# vrk1 (Serine/threonine-protein kinase VRK1), Danio rerio [Q7ZUS1]

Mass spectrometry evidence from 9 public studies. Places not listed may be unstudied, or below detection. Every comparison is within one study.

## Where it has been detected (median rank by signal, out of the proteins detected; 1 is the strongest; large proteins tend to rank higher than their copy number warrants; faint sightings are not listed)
- sperm	#110 of 4700 (1 study)
- PAC2 cells	#1300 of 6400 (1 study)
- retina	#650 of 1300 (1 study)
- embryo	#2100 of 5700 (2 studies, 1600 to 2700)
- liver	#2500 of 5200 (1 study)
- larval trunk	#2900 of 5700 (1 study)
- atrium	#3100 of 5300 (1 study)
- larva	#3300 of 6000 (1 study)
- ventricle	#3200 of 5000 (1 study)